== Citrobacter rodentium rplQ – 50S ribosomal protein L17 ==

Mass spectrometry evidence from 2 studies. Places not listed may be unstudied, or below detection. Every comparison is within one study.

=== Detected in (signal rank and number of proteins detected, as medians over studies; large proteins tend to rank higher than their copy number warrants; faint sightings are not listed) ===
colon epithelium (Mus musculus with Citrobacter rodentium) | rank 4300 of 6300 (1 study)

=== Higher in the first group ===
EpCAM+ colonic epithelial cells sorted from distal colon of C57BL/6 mice; wild-type C. rodentium-attached cells (6 dpi) vs uninfected: 20x (n=3)
EpCAM+ colonic epithelial cells sorted from distal colon of C57BL/6 mice; CRM12 C. rodentium-attached cells (6 dpi) vs uninfected: 6.4x (n=3)
EpCAM+ colonic epithelial cells sorted from distal colon of C57BL/6 mice; C. rodentium-attached vs non-attached cells, wild-type infection at 6 dpi: 8x (n=3)
EpCAM+ colonic epithelial cells sorted from distal colon of C57BL/6 mice; C. rodentium-attached vs non-attached cells, CRM12 infection at 6 dpi: 4x (n=3)